Title: ftnA – Bacterial non-heme ferritin, Staphylococcus aureus

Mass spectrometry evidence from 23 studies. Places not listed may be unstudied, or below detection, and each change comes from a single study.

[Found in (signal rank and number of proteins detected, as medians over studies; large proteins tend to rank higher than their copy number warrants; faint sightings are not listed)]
- cultured cells | #140 of 1300 (21 studies, middle half 82 to 230)

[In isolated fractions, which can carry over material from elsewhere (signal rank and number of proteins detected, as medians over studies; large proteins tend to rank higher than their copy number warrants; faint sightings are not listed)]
- cultured cells, culture medium | #160 of 590 (3 studies, 89 to 260)

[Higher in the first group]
- pknB deletion vs wild type, in Staphylococcus aureus cultures exposed to acidic DMEM: 1.5-fold (n=4)
- A549 cell infection environment vs TSB medium, in ciprofloxacin-resistant Staphylococcus aureus (strain NCTC 8325 background): 1.8-fold (n=3)
- A549 cell infection environment vs TSB medium, in ciprofloxacin-sensitive Staphylococcus aureus (strain NCTC 8325 background): 1.7-fold (n=3)
- 6 h vs 3 h of growth, in cells of Staphylococcus aureus USA300 LAC grown in TSB: 2.9-fold (n=4)
- 16 h vs 3 h of growth, in cells of Staphylococcus aureus USA300 LAC grown in TSB: 4.3-fold (n=4)
- growth in milk vs growth on BHI, in Staphylococcus aureus JE2 (MRSA) cultures grown on agar: 1.8-fold (n=5)
- growth in milk vs growth on bovine serum, in Staphylococcus aureus JE2 (MRSA) cultures grown on agar: 6.5-fold (n=5)

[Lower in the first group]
- pooled human serum (2 h) vs RPMI 1640 medium (2 h), in Staphylococcus aureus strain BPH2760 cultured cells: 2.1-fold (n=6)
- pooled human serum (2 h) vs RPMI 1640 medium (2 h), in Staphylococcus aureus strain BPH2819 cultured cells: 1.7-fold (n=6)
- monensin-resistant mutant 3 vs susceptible parent strain, in Staphylococcus aureus USA300 JE2 strains grown in Mueller-Hinton broth: 1.7-fold (n=2)
- 0.39 µM I16 vs DMSO, exponential phase, in Staphylococcus aureus NCTC 8325 cultures in exponential growth phase: 1.5-fold (n=3)
- 3.13 µM I16 vs DMSO, exponential phase, in Staphylococcus aureus NCTC 8325 cultures in exponential growth phase: 2.5-fold (n=3)
- 3.13 µM I16 vs DMSO, stationary phase, in Staphylococcus aureus NCTC 8325 cultures in stationary growth phase: 4-fold (n=3)
- 500 µM 2,2-dipyridyl (6 h) vs untreated, in Staphylococcus aureus USA300 LAC wild-type cells grown in TSB: 25-fold (n=3)
- growth on bovine serum vs growth on BHI, in Staphylococcus aureus JE2 (MRSA) cultures grown on agar: 3.4-fold (n=5)